== ZEAMMB73_Zm00001d002065 (Insect resistance3) in Zea mays ==

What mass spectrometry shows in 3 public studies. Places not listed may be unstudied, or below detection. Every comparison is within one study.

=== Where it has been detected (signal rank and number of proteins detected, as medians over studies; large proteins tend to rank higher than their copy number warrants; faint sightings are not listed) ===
  root — #850 of 2100 (1 study)
  leaf — #1000 of 1700 (1 study)

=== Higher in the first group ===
  callus induced in culture from immature zygotic embryos of maize Tuxpeño VS-535 vs immature zygotic embryos of maize Tuxpeño VS-535; callus induced from immature embryo (one month) vs immature embryo: quantified only in Callus from immature (n=3)